# Glycine max LOC100784101 (Large ribosomal subunit protein uL6 N-terminal domain-containing protein)

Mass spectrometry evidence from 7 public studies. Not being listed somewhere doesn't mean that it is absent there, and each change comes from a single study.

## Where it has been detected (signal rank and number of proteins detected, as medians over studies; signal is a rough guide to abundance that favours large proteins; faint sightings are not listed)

radicle | #100 of 3100 (1 study)
leaf | #390 of 1900 (3 studies, 390 to 2800)
alternative protein food | #880 of 4300 (1 study)
root | #1100 of 5500 (1 study)
seed | #940 of 3500 (1 study)

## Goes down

low phosphate vs high phosphate [first trifoliate leaves of soybean (Williams 82) seedlings grown hydroponically]: 2.4-fold (n=3)